Rhodotorula toruloides Glutamate-5-semialdehyde dehydrogenase (RHTO_05993)

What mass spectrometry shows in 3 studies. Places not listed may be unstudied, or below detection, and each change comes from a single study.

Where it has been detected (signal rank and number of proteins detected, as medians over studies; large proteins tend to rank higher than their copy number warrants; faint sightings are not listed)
• cultured cells; no. 870 of 2800 (3 studies, 540 to 940)

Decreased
• Rhodotorula toruloides cells grown on xylose in batch bioreactors; 120 h stationary phase vs 48 h exponential phase: 1.7-fold (n=3)
• Rhodotorula toruloides cells grown on xylose in batch bioreactors; 168 h late stationary phase vs 48 h exponential phase: 1.7-fold (n=3)